Oryza sativa HSP16.9A 16.9 kDa class I heat shock protein 1 [P27777]

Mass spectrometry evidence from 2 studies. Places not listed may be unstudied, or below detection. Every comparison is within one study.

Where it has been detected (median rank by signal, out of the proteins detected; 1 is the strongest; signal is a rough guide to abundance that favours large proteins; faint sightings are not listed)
  seed: rank 46 of 6000 (1 study)

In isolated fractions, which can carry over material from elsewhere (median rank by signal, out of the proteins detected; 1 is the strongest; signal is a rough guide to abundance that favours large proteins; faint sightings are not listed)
  mature grain, starch granules: rank 56 of 1200 (1 study)

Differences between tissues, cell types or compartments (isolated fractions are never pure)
  seed vs leaf, in Oryza sativa: 500x higher (n=3)